## Saccharomyces cerevisiae GAS3 – Probable 1,3-beta-glucanosyltransferase GAS3

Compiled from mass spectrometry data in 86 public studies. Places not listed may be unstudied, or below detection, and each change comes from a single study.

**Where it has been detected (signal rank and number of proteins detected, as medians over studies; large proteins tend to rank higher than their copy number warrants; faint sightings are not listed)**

colonies	no. 660 of 2500 (1 study)
cultured cells	no. 1100 of 3300 (69 studies, middle half 790 to 1500)
meiotic cells	no. 1700 of 2600 (1 study)

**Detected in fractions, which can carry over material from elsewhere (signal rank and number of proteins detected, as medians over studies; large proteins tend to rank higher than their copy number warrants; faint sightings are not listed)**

cultured cells, carbonate-washed membranes	no. 240 of 2900 (1 study)
cultured cells, vacuolar membrane	no. 240 of 2600 (1 study)
cultured cells, ER membranes, Elo3 immunoisolation	no. 320 of 2100 (1 study)
cultured cells, nucleus	no. 430 of 3300 (1 study)
cultured cells, chromatin	no. 510 of 4300 (2 studies, 440 to 590)
cultured cells, insoluble fraction	no. 430 of 3000 (2 studies, 360 to 510)
cultured cells, vacuoles	no. 320 of 1600 (4 studies, 230 to 440)
cultured cells, crude membranes	no. 620 of 3500 (1 study)
cultured cells, ER membranes, Rtn1 immunoisolation	no. 440 of 1600 (1 study)
cultured cells, mitochondria	no. 660 of 2800 (1 study)
cultured cells, 12,000 g pellet	no. 760 of 3600 (1 study)
cultured cells, 6,000 g pellet	no. 850 of 4000 (1 study)
cultured cells, 1,000 g pellet	no. 1200 of 3900 (1 study)
cultured cells, 3,000 g pellet	no. 1200 of 3900 (1 study)

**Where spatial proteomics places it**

plasma membrane	yeast cells

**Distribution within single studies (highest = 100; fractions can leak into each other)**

fractions of cultured cells: ER membranes, Rtn1 immunoisolation 100, carbonate-washed membranes 95, crude membranes 47, whole 33
fractions of cultured cells: 100 kDa filter retentate 100, 50 kDa filter retentate 68
fractions of cultured cells: 6,000 g pellet 100, 12,000 g pellet 93, 3,000 g pellet 79, 1,000 g pellet 78, down to 78,000 g pellet 1

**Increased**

nitrogen limitation (C/N 30) vs carbon limitation [Saccharomyces cerevisiae chemostat cultures at dilution rate 0.2 per hour]: 1.9-fold (n=2)
nitrogen limitation (C/N 50) vs carbon limitation [Saccharomyces cerevisiae chemostat cultures at dilution rate 0.2 per hour]: 2.1-fold (n=2)
nitrogen limitation (C/N 115) vs carbon limitation [Saccharomyces cerevisiae chemostat cultures at dilution rate 0.2 per hour]: 1.9-fold (n=2)
10 h vs 0 h in sporulation medium [diploid SK1 budding yeast cells]: 1.7-fold (n=3)
nocodazole mitotic arrest (90 min) vs early S-phase (30 min) after release from G1 [W303 Saccharomyces cerevisiae cells synchronized in G1 with alpha factor and released]: 1.3-fold (n=3)

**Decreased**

rpn4 deletion vs wild type, both untreated [wild-type Saccharomyces cerevisiae cells grown in SCD medium]: 1.7-fold (n=4)
two-compartment scale-down system with glucose gradients vs single well-mixed chemostat [glucose-limited chemostat cultures of Saccharomyces cerevisiae CEN.PK113-7D]: 1.6-fold (n=18)
Zeocin vs untreated, in wild-type cells [chromatin fraction of alpha-factor G1-arrested Saccharomyces cerevisiae cells]: 1.9-fold (n=3)
42 °C for 60 min vs 25 °C, Hsf1-depleted Msn2/4-deleted cells [Saccharomyces cerevisiae cells]: 1.6-fold (n=3)
37 °C for 60 min vs 25 °C, Hsf1-depleted Msn2/4-deleted cells [Saccharomyces cerevisiae cells]: 1.7-fold (n=3)
Hsf1 depletion with Msn2/Msn4 deletion vs wild type, at 37 °C for 60 min [Saccharomyces cerevisiae cells]: 1.6-fold (n=3)
rrp6 deletion vs wild type, both naive [Saccharomyces cerevisiae BY4741 rrp6 deletion cells vs Saccharomyces cerevisiae BY4741 wild-type cells]: 1.5-fold (n=4)
ubc4 deletion vs wild type [exponentially growing Saccharomyces cerevisiae W303 cells in YEPD medium at 25 °C]: 1.3-fold (n=3)
8 mM DTT (2 h) vs untreated [whole-cell homogenate of Saccharomyces cerevisiae (strain SSY122) cells grown in SCD medium]: 1.5-fold (n=3)
prior heat shock vs no heat shock, 1 h glucose starvation with antimycin A [haploid Saccharomyces cerevisiae cells grown in SCD medium]: 1.9-fold (n=4)

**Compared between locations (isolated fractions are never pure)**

pellet vs supernatant fraction, unstressed [high-speed sedimentation fractions of cross-linked lysate of Saccharomyces cerevisiae cells expressing Myc-tagged Tpk3]: 7.3-fold higher (n=3)
Elo3-isolated ER membranes vs whole cell lysate [Saccharomyces cerevisiae cells expressing Elo3 bait grown in SCD complete medium]: 5.6-fold higher (n=3)
Rtn1-isolated ER membranes vs whole cell lysate [Saccharomyces cerevisiae cells expressing Rtn1 bait grown in SCD complete medium]: 5.7-fold higher (n=3)